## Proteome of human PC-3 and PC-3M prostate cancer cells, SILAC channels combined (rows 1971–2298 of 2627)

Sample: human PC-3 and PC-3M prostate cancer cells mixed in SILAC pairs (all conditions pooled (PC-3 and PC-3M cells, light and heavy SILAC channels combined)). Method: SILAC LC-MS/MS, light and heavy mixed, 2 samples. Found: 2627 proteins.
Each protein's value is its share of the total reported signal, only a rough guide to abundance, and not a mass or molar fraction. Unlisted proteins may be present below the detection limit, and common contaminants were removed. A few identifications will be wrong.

| Gene | Protein id | Amount (ppm) | Seen in |
| --- | --- | --- | --- |
| PDIA5 | Q14554 | 8.9 | 2/2 |
| TRIP10 | Q15642 | 8.9 | 2/2 |
| CENPE | Q02224 | 8.9 | 2/2 |
| ADSL | P30566 | 8.9 | 2/2 |
| MRPL44 | Q9H9J2 | 8.8 | 2/2 |
| LARP4B | Q92615 | 8.8 | 2/2 |
| NUP37 | Q8NFH4 | 8.8 | 2/2 |
| KNTC1 | P50748 | 8.8 | 2/2 |
| TBC1D24 | Q9ULP9 | 8.8 | 2/2 |
| ARHGAP1 | Q07960 | 8.7 | 2/2 |
| DNAJC2 | Q99543 | 8.7 | 2/2 |
| PAF1 | Q8N7H5 | 8.7 | 2/2 |
| NDUFS5 | O43920 | 8.7 | 2/2 |
| ALCAM | Q13740 | 8.7 | 2/2 |
| USP47 | Q96K76 | 8.7 | 2/2 |
| PLOD2 | O00469 | 8.6 | 2/2 |
| EPS15L1 | Q9UBC2 | 8.6 | 2/2 |
| QKI | Q96PU8 | 8.6 | 2/2 |
| THUMPD3 | Q9BV44 | 8.6 | 2/2 |
| CNOT3 | O75175 | 8.5 | 2/2 |
| MPV17L2 | Q567V2 | 8.5 | 2/2 |
| RRAS2 | P62070 | 8.5 | 2/2 |
| INTS10 | Q9NVR2 | 8.5 | 2/2 |
| RBM10 | P98175 | 8.5 | 2/2 |
| F11R | Q9Y624 | 8.5 | 2/2 |
| WASHC5 | Q12768 | 8.5 | 2/2 |
| TMOD3 | Q9NYL9 | 8.4 | 2/2 |
| TRIP12 | Q14669 | 8.4 | 2/2 |
| MRPL47 | Q9HD33 | 8.4 | 2/2 |
| NUP43 | Q8NFH3 | 8.4 | 2/2 |
| CSK | P41240 | 8.4 | 2/2 |
| PICALM | Q13492 | 8.4 | 2/2 |
| IBA57 | Q5T440 | 8.3 | 2/2 |
| PML | P29590 | 8.3 | 2/2 |
| MAP4K4 | O95819 | 8.3 | 2/2 |
| DHX29 | Q7Z478 | 8.2 | 2/2 |
| RMDN1 | Q96DB5 | 8.2 | 2/2 |
| SLC2A1 | P11166 | 8.1 | 2/2 |
| SEPTIN6 | Q14141 | 8.1 | 1/2 |
| FOCAD | Q5VW36 | 8.1 | 2/2 |
| POLR1E | Q9GZS1 | 8.1 | 2/2 |
| FAM114A2 | Q9NRY5 | 8.1 | 2/2 |
| GTF3C1 | Q12789 | 8 | 2/2 |
| MAGOH | P61326 | 8 | 2/2 |
| HLA-B | P01889 | 8 | 2/2 |
| LIMA1 | Q9UHB6 | 8 | 2/2 |
| DPH5 | Q9H2P9 | 8 | 2/2 |
| DAD1 | P61803 | 8 | 2/2 |
| SEC11A | P67812 | 8 | 2/2 |
| TIPRL | O75663 | 7.9 | 2/2 |
| DNAAF5 | Q86Y56 | 7.9 | 2/2 |
| SPTLC2 | O15270 | 7.9 | 2/2 |
| UTP6 | Q9NYH9 | 7.8 | 2/2 |
| PSMG2 | Q969U7 | 7.8 | 2/2 |
| ITCH/WWP1 | Q96J02 | 7.8 | 2/2 |
| SKIC3 | Q6PGP7 | 7.8 | 2/2 |
| RAB12 | Q6IQ22 | 7.8 | 2/2 |
| ABHD11 | Q8NFV4 | 7.7 | 2/2 |
| CLIP1 | P30622 | 7.7 | 2/2 |
| GNA13 | Q14344 | 7.7 | 2/2 |
| NDUFA12 | Q9UI09 | 7.7 | 2/2 |
| ANO10 | Q9NW15 | 7.7 | 2/2 |
| DAB2 | P98082 | 7.7 | 2/2 |
| KPNA4 | O00629 | 7.7 | 2/2 |
| NTMT1 | Q9BV86 | 7.7 | 2/2 |
| RPL7L1 | Q6DKI1 | 7.6 | 2/2 |
| ATP13A1 | Q9HD20 | 7.6 | 2/2 |
| DHX37 | Q8IY37 | 7.6 | 2/2 |
| NEB | P20929 | 7.6 | 2/2 |
| RAB3GAP1 | Q15042 | 7.6 | 2/2 |
| ATP6V1C1 | P21283 | 7.6 | 2/2 |
| BRD4/BRD3/BRDT | O60885 | 7.6 | 2/2 |
| CPSF2 | Q9P2I0 | 7.6 | 2/2 |
| CDK2/CDK3 | P24941 | 7.6 | 2/2 |
| COASY | Q13057 | 7.6 | 2/2 |
| PIK3C3 | Q8NEB9 | 7.6 | 2/2 |
| LTN1 | O94822 | 7.6 | 2/2 |
| SNX9 | Q9Y5X1 | 7.5 | 2/2 |
| PGAM5 | Q96HS1 | 7.5 | 2/2 |
| CLPX | O76031 | 7.5 | 2/2 |
| GLYR1 | Q49A26 | 7.5 | 2/2 |
| PPP2R5E | Q16537 | 7.5 | 2/2 |
| ZNF598 | Q86UK7 | 7.5 | 2/2 |
| ADD3 | Q9UEY8 | 7.5 | 2/2 |
| MRPL38 | Q96DV4 | 7.4 | 2/2 |
| GPT2 | Q8TD30 | 7.4 | 2/2 |
| GPN1 | Q9HCN4 | 7.4 | 2/2 |
| LSM8 | O95777 | 7.4 | 2/2 |
| CTNNBL1 | Q8WYA6 | 7.4 | 2/2 |
| SMTN | P53814 | 7.3 | 2/2 |
| GALE | Q14376 | 7.3 | 2/2 |
| TYMS | P04818 | 7.3 | 2/2 |
| CCDC25 | Q86WR0 | 7.2 | 2/2 |
| MRPL39 | Q9NYK5 | 7.2 | 2/2 |
| POLA1 | P09884 | 7.2 | 2/2 |
| GLG1 | Q92896 | 7.2 | 2/2 |
| EIF2B4 | Q9UI10 | 7.2 | 2/2 |
| PLCB3 | Q01970 | 7.2 | 2/2 |
| PSME4 | Q14997 | 7.1 | 2/2 |
| PELO | Q9BRX2 | 7.1 | 2/2 |
| FAHD2A/FAHD2B | Q96GK7 | 7.1 | 2/2 |
| POLR1B | Q9H9Y6 | 7.1 | 2/2 |
| ELOA | Q14241 | 7.1 | 2/2 |
| IMP3 | Q9NV31 | 7.1 | 2/2 |
| NUP62 | P37198 | 7.1 | 2/2 |
| STRN3/STRN4 | Q13033 | 7.1 | 2/2 |
| PALLD | Q8WX93 | 7.1 | 2/2 |
| CMTR1 | Q8N1G2 | 7.1 | 2/2 |
| LUZP1 | Q86V48 | 7 | 2/2 |
| KIF2A | O00139 | 6.9 | 2/2 |
| ADO | Q96SZ5 | 6.9 | 2/2 |
| NT5DC1 | Q5TFE4 | 6.9 | 2/2 |
| NOL7 | Q9UMY1 | 6.9 | 2/2 |
| DPF2 | Q92785 | 6.9 | 2/2 |
| RIOX2 | Q8IUF8 | 6.9 | 2/2 |
| NOB1 | Q9ULX3 | 6.9 | 2/2 |
| NELFE | P18615 | 6.9 | 2/2 |
| SLC33A1 | O00400 | 6.8 | 2/2 |
| IFI16 | Q16666 | 6.8 | 2/2 |
| SNTB2 | Q13425 | 6.8 | 2/2 |
| LARP7 | Q4G0J3 | 6.8 | 2/2 |
| CCDC86 | Q9H6F5 | 6.8 | 2/2 |
| NLN | Q9BYT8 | 6.8 | 2/2 |
| NPC1 | O15118 | 6.8 | 2/2 |
| H1-10 | Q92522 | 6.8 | 2/2 |
| GTF2E1 | P29083 | 6.8 | 2/2 |
| FKBP5 | Q13451 | 6.8 | 2/2 |
| RBM34 | P42696 | 6.8 | 2/2 |
| ARID1A | O14497 | 6.8 | 2/2 |
| TRNT1 | Q96Q11 | 6.8 | 2/2 |
| CD81 | P60033 | 6.7 | 1/2 |
| AKAP1 | Q92667 | 6.7 | 2/2 |
| PPP4R2 | Q9NY27 | 6.7 | 2/2 |
| PIK3C2A | O00443 | 6.7 | 2/2 |
| GOLGB1 | Q14789 | 6.7 | 2/2 |
| TSG101 | Q99816 | 6.7 | 2/2 |
| VPS18 | Q9P253 | 6.6 | 2/2 |
| POLR2A | P24928 | 6.6 | 2/2 |
| RBM6 | P78332 | 6.6 | 2/2 |
| UMPS | P11172 | 6.5 | 2/2 |
| GSPT2 | Q8IYD1 | 6.5 | 2/2 |
| PAWR | Q96IZ0 | 6.5 | 2/2 |
| AKT1 | P31749 | 6.5 | 1/2 |
| UCK2 | Q9BZX2 | 6.5 | 2/2 |
| LUC7L | Q9NQ29 | 6.5 | 2/2 |
| MRPS25 | P82663 | 6.5 | 2/2 |
| ILVBL | A1L0T0 | 6.5 | 2/2 |
| NCOR2 | Q9Y618 | 6.4 | 2/2 |
| AP1S1 | P61966 | 6.4 | 2/2 |
| FAM3C | Q92520 | 6.4 | 2/2 |
| PPP4R3A | Q6IN85 | 6.3 | 2/2 |
| P4HA2 | O15460 | 6.3 | 2/2 |
| CHD8/CHD6 | Q9HCK8 | 6.3 | 2/2 |
| CLPB | Q9H078 | 6.3 | 2/2 |
| AGO2 | Q9UKV8 | 6.3 | 2/2 |
| AGFG1 | P52594 | 6.3 | 2/2 |
| EXOC4 | Q96A65 | 6.3 | 2/2 |
| SVIL | O95425 | 6.2 | 1/2 |
| PUM3 | Q15397 | 6.2 | 2/2 |
| CKB | P12277 | 6.2 | 2/2 |
| CCDC22 | O60826 | 6.2 | 2/2 |
| PSMG3 | Q9BT73 | 6.2 | 2/2 |
| HSPA14 | Q0VDF9 | 6.1 | 2/2 |
| TPMT | P51580 | 6.1 | 2/2 |
| FAM136A | Q96C01 | 6.1 | 2/2 |
| ACYP1 | P07311 | 6.1 | 2/2 |
| COMTD1 | Q86VU5 | 6.1 | 2/2 |
| NUDT2 | P50583 | 6.1 | 2/2 |
| RBM15 | Q96T37 | 6.1 | 2/2 |
| RABGAP1 | Q9Y3P9 | 6.1 | 2/2 |
| GNL2 | Q13823 | 6.1 | 2/2 |
| RCOR1 | Q9UKL0 | 6.1 | 2/2 |
| EPHA7/EPHB2 | Q15375 | 6.1 | 1/2 |
| MEAK7 | Q6P9B6 | 6.1 | 2/2 |
| SYAP1 | Q96A49 | 6 | 2/2 |
| NNT | Q13423 | 6 | 2/2 |
| DBT | P11182 | 6 | 2/2 |
| GBF1 | Q92538 | 6 | 2/2 |
| TMTC3 | Q6ZXV5 | 6 | 2/2 |
| DUS3L | Q96G46 | 6 | 2/2 |
| EPB41 | P11171 | 6 | 2/2 |
| URB1 | O60287 | 6 | 2/2 |
| POLR1F | Q3B726 | 6 | 2/2 |
| ZFPL1 | O95159 | 5.9 | 2/2 |
| WFS1 | O76024 | 5.9 | 2/2 |
| NAA35 | Q5VZE5 | 5.9 | 2/2 |
| CLIP2 | Q9UDT6 | 5.9 | 1/2 |
| TAF15 | Q92804 | 5.9 | 2/2 |
| FAH | P16930 | 5.9 | 2/2 |
| TUBB4A | P04350 | 5.9 | 2/2 |
| DDX52 | Q9Y2R4 | 5.8 | 2/2 |
| OXR1 | Q8N573 | 5.8 | 2/2 |
| RPP30 | P78346 | 5.8 | 2/2 |
| BCAS2 | O75934 | 5.8 | 2/2 |
| ARHGEF2 | Q92974 | 5.8 | 2/2 |
| FRG1 | Q14331 | 5.8 | 2/2 |
| TMBIM6 | P55061 | 5.8 | 2/2 |
| RFC5 | P40937 | 5.8 | 2/2 |
| OGFOD1 | Q8N543 | 5.8 | 1/2 |
| RPRD1B | Q9NQG5 | 5.7 | 2/2 |
| SEC61B | P60468 | 5.7 | 1/2 |
| AIDA | Q96BJ3 | 5.7 | 2/2 |
| OSBPL10/OSBPL11 | Q9BXB5 | 5.7 | 2/2 |
| CCDC137 | Q6PK04 | 5.7 | 2/2 |
| RFC4 | P35249 | 5.7 | 2/2 |
| SMAP2 | Q8WU79 | 5.7 | 2/2 |
| NCDN | Q9UBB6 | 5.6 | 2/2 |
| AQR | O60306 | 5.6 | 2/2 |
| SLC12A2 | P55011 | 5.6 | 2/2 |
| ARAP1 | Q96P48 | 5.6 | 2/2 |
| ABRAXAS2 | Q15018 | 5.6 | 1/2 |
| NELFCD | Q8IXH7 | 5.5 | 2/2 |
| ABCB7 | O75027 | 5.5 | 2/2 |
| GNAI3/GNAI1 | P08754 | 5.5 | 2/2 |
| PLS1 | Q14651 | 5.5 | 2/2 |
| UBE2S | Q16763 | 5.5 | 2/2 |
| COQ8A | Q8NI60 | 5.5 | 2/2 |
| GAK | O14976 | 5.5 | 2/2 |
| KIF14 | Q15058 | 5.5 | 2/2 |
| PPIL4 | Q8WUA2 | 5.5 | 2/2 |
| CIAPIN1 | Q6FI81 | 5.5 | 1/2 |
| CADPS2 | Q86UW7 | 5.4 | 2/2 |
| MT-ND1 | P03886 | 5.4 | 2/2 |
| SP100 | P23497 | 5.4 | 2/2 |
| EHBP1 | Q8NDI1 | 5.4 | 2/2 |
| PARD3 | Q8TEW0 | 5.4 | 2/2 |
| CTCF | P49711 | 5.3 | 2/2 |
| DST | Q03001 | 5.3 | 2/2 |
| GFM2 | Q969S9 | 5.3 | 2/2 |
| NT5DC2 | Q9H857 | 5.3 | 2/2 |
| NELFA | Q9H3P2 | 5.3 | 2/2 |
| UBA52 | M0R2S1 | 5.3 | 2/2 |
| CAB39 | Q9Y376 | 5.3 | 2/2 |
| LRRC40 | Q9H9A6 | 5.3 | 2/2 |
| TFB1M | Q8WVM0 | 5.3 | 2/2 |
| CKMT1A | P12532 | 5.3 | 1/2 |
| PKN1 | Q16512 | 5.2 | 2/2 |
| HSPA13 | P48723 | 5.2 | 2/2 |
| XPC | Q01831 | 5.2 | 2/2 |
| CCDC88A | Q3V6T2 | 5.2 | 2/2 |
| WNK1 | Q9H4A3 | 5.2 | 2/2 |
| FAR1 | Q8WVX9 | 5.2 | 2/2 |
| DCAF1 | Q9Y4B6 | 5.1 | 2/2 |
| GATAD2B | Q8WXI9 | 5.1 | 1/2 |
| LDLR | P01130 | 5.1 | 2/2 |
| PSME3IP1 | Q9GZU8 | 5.1 | 2/2 |
| AGTRAP | Q6RW13 | 5.1 | 2/2 |
| UQCRB | P14927 | 5.1 | 2/2 |
| DCP1A | Q9NPI6 | 5.1 | 2/2 |
| CDC73 | Q6P1J9 | 5.1 | 2/2 |
| ELP3 | Q9H9T3 | 5.1 | 2/2 |
| STXBP5 | Q5T5C0 | 5.1 | 2/2 |
| DCTN4 | Q9UJW0 | 5 | 2/2 |
| UNC45A | Q9H3U1 | 5 | 2/2 |
| ALDH6A1 | Q02252 | 5 | 2/2 |
| TYSND1 | Q2T9J0 | 5 | 2/2 |
| ICAM1 | P05362 | 5 | 2/2 |
| EEA1 | Q15075 | 5 | 2/2 |
| RFC2 | P35250 | 5 | 2/2 |
| STK3 | Q13188 | 5 | 2/2 |
| NEK9 | Q8TD19 | 5 | 2/2 |
| MRPS30 | Q9NP92 | 5 | 2/2 |
| MON2 | Q7Z3U7 | 5 | 2/2 |
| NELFB | Q8WX92 | 4.9 | 2/2 |
| RAI14 | Q9P0K7 | 4.9 | 2/2 |
| PPIP5K2 | O43314 | 4.9 | 1/2 |
| HSPA2 | P54652 | 4.9 | 2/2 |
| RELA | Q04206 | 4.9 | 2/2 |
| NDRG3 | Q9UGV2 | 4.9 | 2/2 |
| RANBP9 | Q96S59 | 4.9 | 2/2 |
| PRKAG1 | P54619 | 4.9 | 2/2 |
| OPLAH | O14841 | 4.9 | 2/2 |
| APIP | Q96GX9 | 4.9 | 2/2 |
| CHMP2A | O43633 | 4.9 | 2/2 |
| NGEF | Q8N5V2 | 4.9 | 2/2 |
| UBE3C | Q15386 | 4.9 | 2/2 |
| ERRFI1 | Q9UJM3 | 4.9 | 2/2 |
| NT5DC3 | Q86UY8 | 4.9 | 2/2 |
| NDUFAF3 | Q9BU61 | 4.8 | 1/2 |
| CDK5RAP3 | Q96JB5 | 4.8 | 2/2 |
| POLD3 | Q15054 | 4.8 | 2/2 |
| MRPS34 | P82930 | 4.8 | 2/2 |
| ABCC1 | P33527 | 4.8 | 2/2 |
| HAUS6 | Q7Z4H7 | 4.8 | 2/2 |
| LEMD3 | Q9Y2U8 | 4.8 | 2/2 |
| FTO | Q9C0B1 | 4.7 | 2/2 |
| ATP6AP1 | Q15904 | 4.7 | 2/2 |
| RDH14 | Q9HBH5 | 4.7 | 1/2 |
| GOLGA3 | Q08378 | 4.7 | 2/2 |
| WASF2 | Q9Y6W5 | 4.7 | 2/2 |
| SH3GLB1 | Q9Y371 | 4.7 | 2/2 |
| NAE1 | Q13564 | 4.6 | 2/2 |
| MTX1 | Q13505 | 4.6 | 2/2 |
| DUSP3 | P51452 | 4.6 | 2/2 |
| EPS15 | P42566 | 4.6 | 2/2 |
| ZNF280C | Q8ND82 | 4.6 | 2/2 |
| EI24 | O14681 | 4.6 | 2/2 |
| EXOSC6 | Q5RKV6 | 4.6 | 2/2 |
| ARFIP1 | P53367 | 4.6 | 2/2 |
| HELZ | P42694 | 4.5 | 2/2 |
| IPO8 | O15397 | 4.5 | 2/2 |
| ARHGAP5 | Q13017 | 4.5 | 2/2 |
| TMED8 | Q6PL24 | 4.5 | 2/2 |
| CSRP2 | Q16527 | 4.5 | 2/2 |
| RBM27 | Q9P2N5 | 4.5 | 2/2 |
| TP53RK | Q96S44 | 4.5 | 1/2 |
| MRPL1 | Q9BYD6 | 4.5 | 2/2 |
| TTC4 | O95801 | 4.5 | 2/2 |
| ATP6V0D1 | P61421 | 4.5 | 1/2 |
| PM20D2 | Q8IYS1 | 4.5 | 2/2 |
| ATP6AP2 | O75787 | 4.5 | 2/2 |
| ACSF3 | Q4G176 | 4.5 | 2/2 |
| EMC4 | Q5J8M3 | 4.4 | 2/2 |
| PARVA/PARVB | Q9NVD7 | 4.4 | 2/2 |
| EXD2 | Q9NVH0 | 4.4 | 2/2 |
| HERC2 | O95714 | 4.3 | 2/2 |
| TAMM41 | Q96BW9 | 4.3 | 2/2 |
| TAOK3 | Q9H2K8 | 4.3 | 2/2 |
| SEC24B | O95487 | 4.3 | 2/2 |
| DLG5 | Q8TDM6 | 4.3 | 2/2 |
| GNPAT | O15228 | 4.3 | 2/2 |
| NOL10 | Q9BSC4 | 4.3 | 2/2 |
| GATAD2A | Q86YP4 | 4.3 | 2/2 |
| WDR6 | Q9NNW5 | 4.3 | 2/2 |
| UBE2G1 | P62253 | 4.2 | 2/2 |
| DOCK11 | Q5JSL3 | 4.2 | 2/2 |
| NAPG | Q99747 | 4.2 | 2/2 |
| NR2C2AP | Q86WQ0 | 4.2 | 2/2 |